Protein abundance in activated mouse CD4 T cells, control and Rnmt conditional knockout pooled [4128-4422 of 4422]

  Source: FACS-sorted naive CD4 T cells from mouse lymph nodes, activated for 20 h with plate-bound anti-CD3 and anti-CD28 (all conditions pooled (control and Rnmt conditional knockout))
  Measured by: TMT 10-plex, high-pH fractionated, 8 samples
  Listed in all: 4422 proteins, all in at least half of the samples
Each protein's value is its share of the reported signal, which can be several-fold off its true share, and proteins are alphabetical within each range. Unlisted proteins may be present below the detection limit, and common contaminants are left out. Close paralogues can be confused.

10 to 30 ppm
Alpha- and gamma-adaptin-binding protein p34 (Aagab); L-aminoadipate-semialdehyde dehydrogenase-phosphopantetheinyl transferase (Aasdhppt); ATP-binding cassette sub-family D member 3 (Abcd3); ABI gene family member 3 (Abi3); Ankyrin repeat- and BTB/POZ domain-containing protein 3 (Abtb3); Acetyl-coenzyme A synthetase 2-like, mitochondrial (Acss1); 1-acyl-sn-glycerol-3-phosphate acyltransferase alpha (Agpat1); RAC-gamma serine/threonine-protein kinase (Akt3); Fructose-bisphosphate aldolase C (Aldoc); Alsin (Als2); ALS2 C-terminal-like protein (Als2cl); Ankyrin repeat and IBR domain-containing protein 1 (Ankib1); Ankyrin repeat and MYND domain-containing protein 2 (Ankmy2); AP-4 complex subunit mu-1 (Ap4m1); Arf-GAP with Rho-GAP domain, ANK repeat and PH domain-containing protein 2 (Arap2); Rho GTPase-activating protein 12 (Arhgap12); Rho guanine nucleotide exchange factor 18 (Arhgef18); AT-rich interactive domain-containing protein 5B (Arid5b); ADP-ribosylation factor-like protein 6-interacting protein 6 (Arl6ip6); Armadillo repeat-containing X-linked protein 3 (Armcx3); Actin-related protein 2/3 complex subunit 5-like protein (Arpc5l); Ankyrin repeat and SOCS box protein 6 (Asb6); Asparagine synthetase [glutamine-hydrolyzing] (Asns); Cyclic AMP-dependent transcription factor ATF-7 (Atf7); V-type proton ATPase subunit E 1 (Atp6v1e1/Atp6v1e2); Phospholipid-transporting ATPase IA (Atp8a1); Axin-1 (Axin1); Protein BANP (Banp); Apoptosis regulator Bcl-2 (Bcl2); BRD4-interacting chromatin-remodeling complex-associated protein-like (Bicral).
Baculoviral IAP repeat-containing protein 2 (Birc2); RecQ-like DNA helicase BLM (Blm); BMP-2-inducible protein kinase (Bmp2k); BLOC-1-related complex subunit 6 (Borcs6); BTB/POZ domain-containing protein 9 (Btbd9); Calcium-binding and coiled-coil domain-containing protein 1 (Calcoco1); Chromobox protein homolog 2 (Cbx2); Centrosomal protein CCDC61 (Ccdc61); Coiled-coil domain-containing protein 85C (Ccdc85c); Cyclin-dependent kinase 12 (Cdk12); Cyclin-dependent kinase 8 (Cdk8); Centrosomal protein 43 (Cep43/Tagap1); Centrosomal protein of 76 kDa (Cep76); Cilia- and flagella-associated protein 97 (Cfap97); E3 ubiquitin-protein ligase CHFR (Chfr); Choline/ethanolamine kinase (Chkb); Charged multivesicular body protein 6 (Chmp6); Charged multivesicular body protein 7 (Chmp7); CKLF-like MARVEL transmembrane domain-containing protein 7 (Cmtm7); CCR4-NOT transcription complex subunit 11 (Cnot11); CCR4-NOT transcription complex subunit 4 (Cnot4); Complement component receptor 1-like protein (Cr1l); CREB-regulated transcription coactivator 2 (Crtc2); CREB-regulated transcription coactivator 3 (Crtc3); Disheveled-associated activator of morphogenesis 1 (Daam1); DDB1- and CUL4-associated factor 15 (Dcaf15); DCN1-like protein 2 (Dcun1d2); L-xylulose reductase (Dcxr); Probable ATP-dependent RNA helicase DDX59 (Ddx59); DnaJ homolog subfamily C member 16 (Dnajc16).
UDP-N-acetylglucosamine--dolichyl-phosphate N-acetylglucosaminephosphotransferase (Dpagt1); Dolichol-phosphate mannosyltransferase subunit 3 (Dpm3); Dipeptidyl peptidase 9 (Dpp9); Denticleless protein homolog (Dtl); RNA/RNP complex-1-interacting phosphatase (Dusp11); Dual specificity protein phosphatase 4 (Dusp4); E2F-associated phosphoprotein (Eapp); Structure-specific endonuclease subunit EME2 (Eme2); BRCA2-interacting transcriptional repressor EMSY (Emsy); Endoplasmic reticulum-Golgi intermediate compartment protein 1 (Ergic1); ETS translocation variant 3 (Etv3); Fumarylacetoacetase (Fah); Protein FAM193B (Fam193b); Uncharacterized protein FAM241A (Fam241a); Protein FAM91A1 (Fam91a1); Fanconi anemia group D2 protein homolog (Fancd2); FAST kinase domain-containing protein 1, mitochondrial (Fastkd1); F-box DNA helicase 1 (Fbh1); F-box only protein 33 (Fbxo33); F-box/SPRY domain-containing protein 1 (Fbxo45); FYVE, RhoGEF and PH domain-containing protein 3 (Fgd3); FLYWCH-type zinc finger-containing protein 1 (Flywch1); Folliculin-interacting protein 1 (Fnip1); Fizzy-related protein homolog (Fzr1); Polypeptide N-acetylgalactosaminyltransferase 10 (Galnt10); GDP-D-glucose phosphorylase 1 (Gdpgp1); Gem-associated protein 8 (Gemin8); Gamma-glutamyl hydrolase (Ggh); GTPase IMAP family member 6 (Gimap6); Guanine nucleotide-binding protein subunit alpha-11 (Gna11).
GON-4-like protein (Gon4l); Glycerol-3-phosphate acyltransferase 1, mitochondrial (Gpam); G patch domain-containing protein 1 (Gpatch1); Glypican-1 (Gpc1); General transcription factor IIH subunit 3 (Gtf2h3); Glycogenin-1 (Gyg1); Histone H1.1 (H1-1); Histone H1.5 (H1-5); Histone H2A type 2-B (H2ac21); Haloacid dehalogenase-like hydrolase domain-containing protein 2 (Hdhd2); HEAT repeat-containing protein 5A (Heatr5a); E3 ubiquitin-protein ligase HECTD3 (Hectd3); 3-hydroxyisobutyrate dehydrogenase, mitochondrial (Hibadh); BLOC-2 complex member HPS3 (Hps3); Inactive hydroxysteroid dehydrogenase-like protein 1 (Hsdl1); Centriolar and ciliogenesis-associated protein HYLS1 (Hyls1); Interferon alpha/beta receptor 1 (Ifnar1); Protein IMPACT (Impact); INO80 complex subunit D (Ino80d); Isochorismatase domain-containing protein 1 (Isoc1); KICSTOR complex protein ITFG2 (Itfg2); Integrin beta-3 (Itgb3); Protein Jumonji (Jarid2); Cysteine-rich protein 2-binding protein (Kat14); Lysine-specific demethylase 4B (Kdm4b); Kinesin-like protein KIF11 (Kif11); Kelch-like protein 7 (Klhl7); Inactive histone-lysine N-methyltransferase 2E (Kmt2e/Setd5); Kynurenine--oxoglutarate transaminase 1 (Kyat1); Kynurenine--oxoglutarate transaminase 3 (Kyat3).
Beta-1,3-N-acetylglucosaminyltransferase lunatic fringe (Lfng); Phosphatidate phosphatase LPIN1 (Lpin1); Leucine-rich repeat-containing protein 14 (Lrrc14); Leucine-rich repeat-containing protein 45 (Lrrc45); Lymphotoxin-beta (Ltb); Mitogen-activated protein kinase kinase kinase 1 (Map3k1); MAP kinase-activated protein kinase 2 (Mapkapk2); Microcephalin (Mcph1); Microspherule protein 1 (Mcrs1); Mediator of RNA polymerase II transcription subunit 13 (Med13); Mediator of RNA polymerase II transcription subunit 4 (Med4); Methyltransferase-like 26 (Mettl26); Alpha-1,6-mannosyl-glycoprotein 2-beta-N-acetylglucosaminyltransferase (Mgat2); MICAL-like protein 1 (Micall1); E3 ubiquitin-protein ligase Midline-1 (Mid1); E3 ubiquitin-protein ligase makorin-2 (Mkrn2/Mkrn1); MLX-interacting protein (Mlxip); Cobalamin trafficking protein CblD (Mmadhc); Mitochondrial pyruvate carrier 2 (Mpc2); DNA-3-methyladenine glycosylase (Mpg); Myosin phosphatase Rho-interacting protein (Mprip); Large ribosomal subunit protein mL55 (Mrpl55); N-acetyl-D-glucosamine kinase (Nagk); ATP-dependent (S)-NAD(P)H-hydrate dehydratase (Naxd); Cytoplasmic protein NCK2 (Nck2); NCK-interacting protein with SH3 domain (Nckipsd); Protein arginine methyltransferase NDUFAF7, mitochondrial (Ndufaf7); NF-kappa-B inhibitor-like protein 1 (Nfkbil1); Nidogen-1 (Nid1); Protein NLRC5 (Nlrc5).
GATOR1 complex protein NPRL3 (Nprl3); Nuclear receptor 2C2-associated protein (Nr2c2ap); Cancer-related nucleoside-triphosphatase homolog (Ntpcr); Iron-sulfur cluster transfer protein NUBPL (Nubpl); Acyl-coenzyme A diphosphatase NUDT19 (Nudt19); Bis(5'-nucleosyl)-tetraphosphatase [asymmetrical] (Nudt2); OTU domain-containing protein 1 (Otud1); Oxidation resistance protein 1 (Oxr1); PAN2-PAN3 deadenylation complex subunit Pan3 (Pan3); Protein mono-ADP-ribosyltransferase PARP12 (Parp12); Protein mono-ADP-ribosyltransferase PARP8 (Parp8); Protein PBDC1 (Pbdc1); cGMP-dependent 3',5'-cyclic phosphodiesterase (Pde2a); cGMP-inhibited 3',5'-cyclic phosphodiesterase 3B (Pde3b); Peflin (Pef1); Cytoplasmic phosphatidylinositol transfer protein 1 (Pitpnc1); 1-phosphatidylinositol 4,5-bisphosphate phosphodiesterase beta-2 (Plcb2); Multifunctional procollagen lysine hydroxylase and glycosyltransferase LH3 (Plod3); Phosphomannomutase 1 (Pmm1); Mismatch repair endonuclease PMS2 (Pms2); DNA polymerase lambda (Poll); Protein phosphatase 1D (Ppm1d); Serine/threonine-protein phosphatase 2A 56 kDa regulatory subunit epsilon isoform (Ppp2r5e); Mitochondrial ribonuclease P catalytic subunit (Prorp); Proline-rich protein 12 (Prr12); Prostamide/prostaglandin F synthase (Prxl2b); Prostaglandin F2 receptor negative regulator (Ptgfrn); Receptor-type tyrosine-protein phosphatase S (Ptprs); 6-pyruvoyl tetrahydrobiopterin synthase (Pts); UPF0488 protein C8orf33 homolog (Q3U6N9).
Glutaminyl-peptide cyclotransferase-like protein (Qpctl); Coiled-coil domain-containing protein R3HCC1L (R3hcc1l); Rab9 effector protein with kelch motifs (Rabepk); DNA repair protein RAD51 homolog 4 (Rad51d); Ras-specific guanine nucleotide-releasing factor RalGPS2 (Ralgps2); Rabenosyn-5 (Rbsn); RAB11-binding protein RELCH (Relch); Arginine-glutamic acid dipeptide repeats protein (Rere/Atn1); Replication factor C subunit 5 (Rfc5); MHC class II regulatory factor RFX1 (Rfx1); RAB7A-interacting MON1-CCZ1 complex subunit 1 (Rimoc1); Ras and Rab interactor-like protein (Rinl); Regulator of MON1-CCZ1 complex (Rmc1); E3 ubiquitin-protein ligase RNF115 (Rnf115); E3 ubiquitin-protein ligase RNF181 (Rnf181); E3 ubiquitin-protein ligase RNF185 (Rnf185/Rnf5); Ras-related GTP-binding protein C (Rragc/Rragd); Probable ribosome biogenesis protein RLP24 (Rsl24d1); Runt-related transcription factor 3 (Runx3); Protein strawberry notch homolog 2 (Sbno2); Serine incorporator 1 (Serinc1); N-lysine methyltransferase SETD6 (Setd6); Sedoheptulokinase (Shpk); Sodium/nucleoside cotransporter 2 (Slc28a2); Proton-coupled zinc antiporter SLC30A9, mitochondrial (Slc30a9); Zinc transporter ZIP4 (Slc39a4); SRA stem-loop-interacting RNA-binding protein, mitochondrial (Slirp); Beta-2-syntrophin (Sntb2); Cytospin-A (Specc1l); DNA repair-scaffolding protein (Spidr).
StAR-related lipid transfer protein 4 (Stard4); Serine/threonine-protein kinase 3 (Stk3); Serine/threonine-protein kinase 38-like (Stk38l); Syntaxin-17 (Stx17); SURP and G-patch domain-containing protein 2 (Sugp2); TGF-beta-activated kinase 1 and MAP3K7-binding protein 2 (Tab2); Transcription initiation factor TFIID subunit 4B (Taf4b); Transcription initiation factor TFIID subunit 9B (Taf9b/Taf9); RISC-loading complex subunit TARBP2 (Tarbp2); Protein TASOR 2 (Tasor2); TBC1 domain family member 10B (Tbc1d10b); TBC1 domain family member 22A (Tbc1d22a); Transcription elongation factor, mitochondrial (Tefm); Transcription factor E3 (Tfe3); Mitochondrial import inner membrane translocase subunit Tim23 (Timm23); Transmembrane and coiled-coil domain-containing protein 4 (Tmco4); Putative divalent cation/proton antiporter TMEM165 (Tmem165); Transmembrane protein 201 (Tmem201); Transmembrane protein 245 (Tmem245); Transmembrane protein 50A (Tmem50a); Transmembrane protein 59 (Tmem59); Trinucleotide repeat-containing gene 6B protein (Tnrc6b); EKC/KEOPS complex subunit Tprkb (Tprkb); Taperin (Tprn); TRAF-type zinc finger domain-containing protein 1 (Trafd1); E3 ubiquitin-protein ligase TRIM11 (Trim11); Tripartite motif-containing protein 26 (Trim26); Thioredoxin domain-containing protein 15 (Txndc15); Non-receptor tyrosine-protein kinase TYK2 (Tyk2); Thymidylate synthase (Tyms).
Ufm1-specific protease 2 (Ufsp2); Putative E3 ubiquitin-protein ligase UNKL (Unkl); Ubiquitin carboxyl-terminal hydrolase 12 (Usp12); Undifferentiated embryonic cell transcription factor 1 (Utf1); WD repeat domain-containing protein 83 (Wdr83); WD repeat-containing protein 90 (Wdr90); WASP homolog-associated protein with actin, membranes and microtubules (Whamm); Telomerase Cajal body protein 1 (Wrap53); XIAP-associated factor 1 (Xaf1); Protein zer-1 homolog (Zer1); Zinc finger protein ZFPM1 (Zfpm1); Zinc finger FYVE domain-containing protein 1 (Zfyve1); Zinc finger protein 22 (Znf22); Zinc finger protein 335 (Znf335); Zinc finger protein 511 (Znf511); Zinc finger protein 668 (Znf668); Zinc finger protein 865 (Znf865); ZZ-type zinc finger-containing protein 3 (Zzz3).

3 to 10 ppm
Anoctamin-10 (Ano10); Cysteine protease ATG4B (Atg4b); Coiled-coil domain-containing protein 12 (Ccdc12); Cyclin-L2 (Ccnl2); T-cell surface glycoprotein CD3 zeta chain (Cd247); Centromere protein O (Cenpo); DDB1- and CUL4-associated factor 12 (Dcaf12); tRNA-dihydrouridine(16/17) synthase [NAD(P)(+)]-like (Dus1l); ER degradation-enhancing alpha-mannosidase-like protein 3 (Edem3); Glycerol-3-phosphate acyltransferase 4 (Gpat4); Glucoside xylosyltransferase 1 (Gxylt1); Janus kinase and microtubule-interacting protein 1 (Jakmip1/Jakmip3); Leucine-rich repeat flightless-interacting protein 2 (Lrrfip2); Macoilin (Maco1); Neutrophil cytosol factor 4 (Ncf4); NADH dehydrogenase [ubiquinone] 1 beta subcomplex subunit 9 (Ndufb9); Nuclear factor of activated T-cells, cytoplasmic 3 (Nfatc3); ORM1-like protein 1 (Ormdl1); Programmed cell death protein 5 (Pdcd5); Pyruvate dehydrogenase protein X component, mitochondrial (Pdhx); Peroxisomal membrane protein PEX14 (Pex14); Piezo-type mechanosensitive ion channel component 1 (Piezo1); Sulfhydryl oxidase 2 (Qsox2); Ras-related protein Rab-37 (Rab37); Signal peptidase complex catalytic subunit SEC11C (Sec11c); SNF-related serine/threonine-protein kinase (Snrk); Squalene monooxygenase (Sqle); F-box-like/WD repeat-containing protein TBL1X (Tbl1x); Transcription elongation factor A N-terminal and central domain-containing protein 2 (Tceanc2).
Transcription factor 12 (Tcf12/Tcf4); Dimethyladenosine transferase 2, mitochondrial (Tfb2m); Protein-glutamine gamma-glutamyltransferase 2 (Tgm2); TNF receptor-associated factor 5 (Traf5); Cdc42-interacting protein 4 (Trip10); Zinc finger protein 800 (Znf800).

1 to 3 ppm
Sterol regulatory element-binding protein 2 (Srebf2).

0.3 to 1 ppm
Ras-related protein Rab-28 (Rab28).